**Proteins in the crude membrane fraction of mouse liver (low-fat diet), FASP preparation [1-214 of 1716]**

Crude membranes from livers of male C57BL/6J mice on a low-fat control diet were solubilized in SDS and processed by filter-aided sample preparation (FASP). In FASP, detergent is exchanged for urea on an ultrafiltration membrane before trypsin digestion on the filter. Peptides were measured by label-free mass spectrometry in a comparison of membrane proteomics workflows.

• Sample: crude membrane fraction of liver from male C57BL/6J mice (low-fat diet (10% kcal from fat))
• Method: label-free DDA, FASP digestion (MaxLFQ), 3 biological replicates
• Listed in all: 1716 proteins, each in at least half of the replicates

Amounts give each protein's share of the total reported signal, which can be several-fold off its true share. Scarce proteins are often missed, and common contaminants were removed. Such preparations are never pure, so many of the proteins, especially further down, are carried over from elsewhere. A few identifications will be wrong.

| gene name | protein name | amount (ppm) | detected in |
| --- | --- | --- | --- |
| Gstm1 | Glutathione S-transferase Mu 1 | 17000 | 3/3 |
| Aldob | Fructose-bisphosphate aldolase B | 16000 | 3/3 |
| Gapdh | Glyceraldehyde-3-phosphate dehydrogenase | 15000 | 3/3 |
| Cps1 | Carbamoyl-phosphate synthase [ammonia], mitochondrial | 13000 | 3/3 |
| Aldh2 | Aldehyde dehydrogenase, mitochondrial | 12000 | 3/3 |
| Actb | Actin, cytoplasmic 1 | 12000 | 3/3 |
| Cyc1 | Cytochrome c1, heme protein, mitochondrial | 12000 | 3/3 |
| Gsta3 | Glutathione S-transferase A3 | 11000 | 3/3 |
| Bhmt | Betaine--homocysteine S-methyltransferase 1 | 11000 | 3/3 |
| Alb | Albumin | 11000 | 3/3 |
| Hba | Hemoglobin subunit alpha | 10000 | 3/3 |
| Atp5f1a | ATP synthase F(1) complex subunit alpha, mitochondrial | 9900 | 3/3 |
| Hmgcs2 | Hydroxymethylglutaryl-CoA synthase, mitochondrial | 9400 | 3/3 |
| Ass1 | Argininosuccinate synthase | 9000 | 3/3 |
| Gstp1 | Glutathione S-transferase P 1 | 8600 | 3/3 |
| Dbi | Acyl-CoA-binding protein | 8200 | 3/3 |
| Eef1a1 | Elongation factor 1-alpha 1 | 8100 | 3/3 |
| Glud1 | Glutamate dehydrogenase 1, mitochondrial | 7700 | 3/3 |
| Ca3 | Carbonic anhydrase 3 | 7600 | 3/3 |
| Hbb-b1 | Hemoglobin subunit beta-1 | 7400 | 3/3 |
| Acaa2 | 3-ketoacyl-CoA thiolase, mitochondrial | 7200 | 3/3 |
| Fabp1 | Fatty acid-binding protein, liver | 6800 | 3/3 |
| Scp2 | Sterol carrier protein 2 | 6700 | 3/3 |
| Uox | Uricase | 6400 | 3/3 |
| Atp5f1b | ATP synthase F(1) complex catalytic subunit beta, mitochondrial | 6300 | 3/3 |
| Mgst1 | Microsomal glutathione S-transferase 1 | 6200 | 3/3 |
| Otc | Ornithine transcarbamylase, mitochondrial | 6000 | 3/3 |
| Cyb5a | Cytochrome b5 | 5700 | 3/3 |
| Sod2 | Superoxide dismutase [Mn], mitochondrial | 5500 | 3/3 |
| Rgn | Regucalcin | 5400 | 3/3 |
| H4c1 | Histone H4 | 5300 | 3/3 |
| Glul | Glutamine synthetase | 4900 | 3/3 |
| Adh1 | Alcohol dehydrogenase 1 | 4900 | 3/3 |
| Ahcy | Adenosylhomocysteinase | 4700 | 3/3 |
| Arg1 | Arginase-1 | 4700 | 3/3 |
| Prdx1 | Peroxiredoxin-1 | 4600 | 3/3 |
| Ldha | L-lactate dehydrogenase A chain | 4500 | 3/3 |
| Slc25a4 | ADP/ATP translocase 1 | 4400 | 3/3 |
| Eno1 | Alpha-enolase | 4200 | 3/3 |
| Sord | Sorbitol dehydrogenase | 4100 | 3/3 |
| Hspd1 | 60 kDa heat shock protein, mitochondrial | 4000 | 3/3 |
| Hadha | Trifunctional enzyme subunit alpha, mitochondrial | 4000 | 3/3 |
| Slc25a5 | ADP/ATP translocase 2 | 3900 | 3/3 |
| Acat1 | Acetyl-CoA acetyltransferase, mitochondrial | 3600 | 3/3 |
| Cat | Catalase | 3500 | 3/3 |
| Hspa8 | Heat shock cognate 71 kDa protein | 3500 | 3/3 |
| Etfb | Electron transfer flavoprotein subunit beta | 3400 | 3/3 |
| Gnmt | Glycine N-methyltransferase | 3400 | 3/3 |
| Aldh1l1 | Cytosolic 10-formyltetrahydrofolate dehydrogenase | 3300 | 3/3 |
| Atp5f1c | ATP synthase F(1) complex subunit gamma, mitochondrial | 3300 | 3/3 |
| Hadhb | Trifunctional enzyme subunit beta, mitochondrial | 3300 | 3/3 |
| H3-5 | Histone H3.3C | 3200 | 3/3 |
| Aldh1a1 | Aldehyde dehydrogenase 1A1 | 3100 | 3/3 |
| P4hb | Protein disulfide-isomerase | 3100 | 3/3 |
| H1-4 | Histone H1.4 | 3000 | 3/3 |
| Acaa1b | 3-ketoacyl-CoA thiolase B, peroxisomal | 2900 | 3/3 |
| Mat1a | S-adenosylmethionine synthase isoform type-1 | 2900 | 3/3 |
| Got2 | Aspartate aminotransferase, mitochondrial | 2900 | 3/3 |
| Ces3a | Carboxylesterase 3A | 2900 | 3/3 |
| H2az1 | Histone H2A.Z | 2900 | 3/3 |
| Atp5pb | ATP synthase peripheral stalk subunit b, mitochondrial | 2800 | 3/3 |
| Cyb5r3 | NADH-cytochrome b5 reductase 3 | 2800 | 3/3 |
| Rplp2 | Large ribosomal subunit protein P2 | 2700 | 3/3 |
| Pc | Pyruvate carboxylase, mitochondrial | 2700 | 3/3 |
| Decr1 | 2,4-dienoyl-CoA reductase [(3E)-enoyl-CoA-producing], mitochondrial | 2700 | 3/3 |
| Mdh1 | Malate dehydrogenase, cytoplasmic | 2700 | 3/3 |
| Pgrmc1 | Membrane-associated progesterone receptor component 1 | 2700 | 3/3 |
| Acsl1 | Long-chain-fatty-acid--CoA ligase 1 | 2600 | 3/3 |
| Ces1d | Carboxylesterase 1D | 2600 | 3/3 |
| Adk | Adenosine kinase | 2600 | 3/3 |
| Inmt | Indolethylamine N-methyltransferase | 2500 | 3/3 |
| Atp5f1d | ATP synthase F(1) complex subunit delta, mitochondrial | 2400 | 2/3 |
| H2bc7 | Histone H2B type 1-F/J/L | 2400 | 3/3 |
| H1-2 | Histone H1.2 | 2400 | 3/3 |
| Acox1 | Peroxisomal acyl-coenzyme A oxidase 1 | 2400 | 3/3 |
| Pdia3 | Protein disulfide-isomerase A3 | 2300 | 3/3 |
| Pygl | Glycogen phosphorylase, liver form | 2300 | 3/3 |
| Tmt1b | Thiol S-methyltransferase TMT1B | 2300 | 3/3 |
| Gpx1 | Glutathione peroxidase 1 | 2300 | 3/3 |
| Ehhadh | Peroxisomal bifunctional enzyme | 2300 | 3/3 |
| Rida | 2-iminobutanoate/2-iminopropanoate deaminase | 2200 | 3/3 |
| Uqcrc2 | Cytochrome b-c1 complex subunit 2, mitochondrial | 2200 | 3/3 |
| Cox4i1 | Cytochrome c oxidase subunit 4 isoform 1, mitochondrial | 2200 | 3/3 |
| Slc25a3 | Solute carrier family 25 member 3 | 2200 | 3/3 |
| Rdh7 | Retinol dehydrogenase 7 | 2200 | 3/3 |
| Fbp1 | Fructose-1,6-bisphosphatase 1 | 2100 | 3/3 |
| Tkfc | Triokinase/FMN cyclase | 2100 | 3/3 |
| Txn | Thioredoxin | 2100 | 3/3 |
| Selenbp1 | Methanethiol oxidase | 2100 | 3/3 |
| Hspe1 | 10 kDa heat shock protein, mitochondrial | 2100 | 3/3 |
| Tpi1 | Triosephosphate isomerase | 2000 | 3/3 |
| Hadh | Hydroxyacyl-coenzyme A dehydrogenase, mitochondrial | 2000 | 3/3 |
| Fasn | Fatty acid synthase | 2000 | 3/3 |
| Hspa5 | Endoplasmic reticulum chaperone BiP | 2000 | 3/3 |
| Tubb4b | Tubulin beta-4B chain | 2000 | 3/3 |
| Rpl19 | Large ribosomal subunit protein eL19 | 1900 | 3/3 |
| Cox6b1 | Cytochrome c oxidase subunit 6B1 | 1900 | 3/3 |
| Gstm3 | Glutathione S-transferase Mu 3 | 1900 | 3/3 |
| Idh1 | Isocitrate dehydrogenase [NADP] cytoplasmic | 1900 | 3/3 |
| Etfa | Electron transfer flavoprotein subunit alpha, mitochondrial | 1900 | 3/3 |
| Rpl31 | Large ribosomal subunit protein eL31 | 1900 | 3/3 |
| Rpl17 | Large ribosomal subunit protein uL22 | 1800 | 3/3 |
| Ak2 | Adenylate kinase 2, mitochondrial | 1800 | 3/3 |
| Rps27a | Ubiquitin-ribosomal protein eS31 fusion protein | 1800 | 3/3 |
| Ppib | Peptidyl-prolyl cis-trans isomerase B | 1800 | 3/3 |
| Atp5pd | ATP synthase peripheral stalk subunit d, mitochondrial | 1800 | 3/3 |
| Fah | Fumarylacetoacetase | 1800 | 3/3 |
| Sdha | Succinate dehydrogenase [ubiquinone] flavoprotein subunit, mitochondrial | 1800 | 3/3 |
| Krt18 | Keratin, type I cytoskeletal 18 | 1800 | 3/3 |
| Fmo5 | Flavin-containing monooxygenase 5 | 1800 | 3/3 |
| Hsp90ab1 | Heat shock protein HSP 90-beta | 1800 | 3/3 |
| Mdh2 | Malate dehydrogenase, mitochondrial | 1700 | 3/3 |
| Sdhb | Succinate dehydrogenase [ubiquinone] iron-sulfur subunit, mitochondrial | 1700 | 3/3 |
| Haao | 3-hydroxyanthranilate 3,4-dioxygenase | 1700 | 3/3 |
| Krt8 | Keratin, type II cytoskeletal 8 | 1700 | 3/3 |
| Hspa9 | Stress-70 protein, mitochondrial | 1700 | 3/3 |
| Rps8 | Small ribosomal subunit protein eS8 | 1700 | 3/3 |
| Phb2 | Prohibitin-2 | 1700 | 3/3 |
| Ppia | Peptidyl-prolyl cis-trans isomerase A | 1700 | 3/3 |
| Aldh6a1 | Methylmalonate-semialdehyde/malonate-semialdehyde dehydrogenase [acylating], mitochondrial | 1700 | 3/3 |
| Etfdh | Electron transfer flavoprotein-ubiquinone oxidoreductase, mitochondrial | 1700 | 3/3 |
| Ephx2 | Bifunctional epoxide hydrolase 2 | 1600 | 3/3 |
| Phb1 | Prohibitin 1 | 1600 | 3/3 |
| Rpsa | Small ribosomal subunit protein uS2 | 1600 | 3/3 |
| Rack1 | Small ribosomal subunit protein RACK1 | 1600 | 3/3 |
| Hsd11b1 | 11-beta-hydroxysteroid dehydrogenase 1 | 1600 | 3/3 |
| Eef2 | Elongation factor 2 | 1500 | 3/3 |
| Pgk1 | Phosphoglycerate kinase 1 | 1500 | 3/3 |
| Akr1a1 | Aldo-keto reductase family 1 member A1 | 1500 | 3/3 |
| Gstz1 | Maleylacetoacetate isomerase | 1500 | 3/3 |
| Psmb7 | Proteasome subunit beta type-7 | 1500 | 3/3 |
| Pklr | Pyruvate kinase PKLR | 1500 | 3/3 |
| Rplp0 | Large ribosomal subunit protein uL10 | 1500 | 3/3 |
| Vdac1 | Non-selective voltage-gated ion channel VDAC1 | 1400 | 3/3 |
| Cyp2e1 | Cytochrome P450 2E1 | 1400 | 3/3 |
| Oat | Ornithine aminotransferase, mitochondrial | 1400 | 3/3 |
| Rpl23 | Large ribosomal subunit protein uL14 | 1400 | 3/3 |
| Apoa2 | Apolipoprotein A-II | 1400 | 3/3 |
| Hsp90b1 | Endoplasmin | 1400 | 3/3 |
| Rps3 | Small ribosomal subunit protein uS3 | 1400 | 3/3 |
| Fh | Fumarate hydratase, mitochondrial | 1400 | 3/3 |
| Sardh | Sarcosine dehydrogenase, mitochondrial | 1400 | 3/3 |
| Rps2 | Small ribosomal subunit protein uS5 | 1400 | 3/3 |
| Uqcrfs1 | Cytochrome b-c1 complex subunit Rieske, mitochondrial | 1400 | 3/3 |
| Slc27a5 | Long-chain fatty acid transport protein 5 | 1400 | 3/3 |
| Sec14l2 | SEC14-like protein 2 | 1400 | 3/3 |
| Ddt | D-dopachrome decarboxylase | 1400 | 3/3 |
| Psma1 | Proteasome subunit alpha type-1 | 1400 | 3/3 |
| Atp5pf | ATP synthase peripheral stalk subunit F6, mitochondrial | 1400 | 3/3 |
| Cox5b | Cytochrome c oxidase subunit 5B, mitochondrial | 1400 | 3/3 |
| Prdx6 | Peroxiredoxin-6 | 1300 | 3/3 |
| Tmem205 | Transmembrane protein 205 | 1300 | 3/3 |
| Uqcrc1 | Cytochrome b-c1 complex subunit 1, mitochondrial | 1300 | 3/3 |
| Hpd | 4-hydroxyphenylpyruvate dioxygenase | 1300 | 3/3 |
| Cyp2d10 | Cytochrome P450 2D10 | 1300 | 3/3 |
| Cycs | Cytochrome c, somatic | 1300 | 2/3 |
| Aldh7a1 | Alpha-aminoadipic semialdehyde dehydrogenase | 1300 | 3/3 |
| Suclg1 | Succinate--CoA ligase [ADP/GDP-forming] subunit alpha, mitochondrial | 1300 | 3/3 |
| Cyp4a14 | Cytochrome P450 4A14 | 1300 | 3/3 |
| Rpn1 | Dolichyl-diphosphooligosaccharide--protein glycosyltransferase subunit 1 | 1300 | 3/3 |
| Rps18 | Small ribosomal subunit protein uS13 | 1300 | 3/3 |
| Rps3a | Small ribosomal subunit protein eS1 | 1300 | 3/3 |
| Pecr | Peroxisomal trans-2-enoyl-CoA reductase | 1300 | 3/3 |
| Aldh3a2 | Aldehyde dehydrogenase family 3 member A2 | 1300 | 3/3 |
| Ywhag | 14-3-3 protein gamma | 1300 | 3/3 |
| Ccdc47 | PAT complex subunit CCDC47 | 1300 | 3/3 |
| Ddah1 | N(G),N(G)-dimethylarginine dimethylaminohydrolase 1 | 1300 | 3/3 |
| Apoa1 | Apolipoprotein A-I | 1300 | 3/3 |
| Cyb5b | Cytochrome b5 type B | 1300 | 3/3 |
| Ugp2 | UTP--glucose-1-phosphate uridylyltransferase | 1300 | 3/3 |
| Asl | Argininosuccinate lyase | 1300 | 3/3 |
| Cyp2d26 | Cytochrome P450 2D26 | 1300 | 3/3 |
| Abcd3 | ATP-binding cassette sub-family D member 3 | 1300 | 3/3 |
| Eci1 | Enoyl-CoA delta isomerase 1, mitochondrial | 1200 | 3/3 |
| Acsl5 | Long-chain-fatty-acid--CoA ligase 5 | 1200 | 3/3 |
| Slc10a1 | Hepatic sodium/bile acid cotransporter | 1200 | 3/3 |
| Rpl8 | Large ribosomal subunit protein uL2 | 1200 | 3/3 |
| Cs | Citrate synthase, mitochondrial | 1200 | 3/3 |
| Pah | Phenylalanine-4-hydroxylase | 1200 | 3/3 |
| Akr1c6 | Estradiol 17 beta-dehydrogenase 5 | 1200 | 3/3 |
| Tf | Serotransferrin | 1200 | 3/3 |
| Pdia4 | Protein disulfide-isomerase A4 | 1200 | 3/3 |
| Atp5mk | ATP synthase F(0) complex subunit k, mitochondrial | 1200 | 3/3 |
| Acat2 | Acetyl-CoA acetyltransferase, cytosolic | 1200 | 3/3 |
| Cpt2 | Carnitine O-palmitoyltransferase 2, mitochondrial | 1200 | 3/3 |
| Rps25 | Small ribosomal subunit protein eS25 | 1200 | 3/3 |
| Rps10 | Small ribosomal subunit protein eS10 | 1200 | 3/3 |
| Acadvl | Very long-chain specific acyl-CoA dehydrogenase, mitochondrial | 1200 | 3/3 |
| Pbld1 | Phenazine biosynthesis-like domain-containing protein 1 | 1200 | 3/3 |
| Ywhaz | 14-3-3 protein zeta/delta | 1200 | 3/3 |
| Dbt | Lipoamide acyltransferase component of branched-chain alpha-keto acid dehydrogenase complex, mitochondrial | 1200 | 3/3 |
| Tuba4a | Tubulin alpha-4A chain | 1200 | 3/3 |
| Rps11 | Small ribosomal subunit protein uS17 | 1200 | 3/3 |
| Gstk1 | Glutathione S-transferase kappa 1 | 1200 | 3/3 |
| Mtarc2 | Mitochondrial amidoxime reducing component 2 | 1200 | 3/3 |
| Comt | Catechol O-methyltransferase | 1200 | 3/3 |
| Acadm | Medium-chain specific acyl-CoA dehydrogenase, mitochondrial | 1100 | 3/3 |
| Hsd17b10 | 3-hydroxyacyl-CoA dehydrogenase type-2 | 1100 | 3/3 |
| Atp5po | ATP synthase peripheral stalk subunit OSCP, mitochondrial | 1100 | 3/3 |
| Tuba1c | Tubulin alpha-1C chain | 1100 | 3/3 |
| Aldh1a7 | Aldehyde dehydrogenase, cytosolic 1 | 1100 | 3/3 |
| Aldh9a1 | 4-trimethylaminobutyraldehyde dehydrogenase | 1100 | 3/3 |
| Hibadh | 3-hydroxyisobutyrate dehydrogenase, mitochondrial | 1100 | 3/3 |
| Ephx1 | Epoxide hydrolase 1 | 1100 | 3/3 |
| Rps14 | Small ribosomal subunit protein uS11 | 1100 | 3/3 |
| Ndrg2 | Protein NDRG2 | 1100 | 3/3 |
| Nme2 | Nucleoside diphosphate kinase B | 1100 | 3/3 |
| Ugt2b17 | UDP-glucuronosyltransferase 2B17 | 1100 | 3/3 |
| Gulo | L-gulonolactone oxidase | 1100 | 3/3 |
| Mttp | Microsomal triglyceride transfer protein large subunit | 1100 | 3/3 |
| Tkt | Transketolase | 1100 | 3/3 |
| Acadl | Long-chain specific acyl-CoA dehydrogenase, mitochondrial | 1100 | 3/3 |
| Rpl22 | Large ribosomal subunit protein eL22 | 1100 | 2/3 |
| Hsd17b4 | Peroxisomal multifunctional enzyme type 2 | 1100 | 3/3 |

The top of the list is dominated by abundant soluble hepatocyte enzymes, including glutathione S-transferases, aldolase B, GAPDH and urea-cycle enzymes (Cps1, Otc, Ass1, Arg1). Mitochondrial matrix enzymes and ATP synthase subunits are also prominent, while membrane proteins rank lower. The FASP preparation is therefore far from a pure membrane fraction. Albumin and hemoglobin indicate some plasma and blood carryover.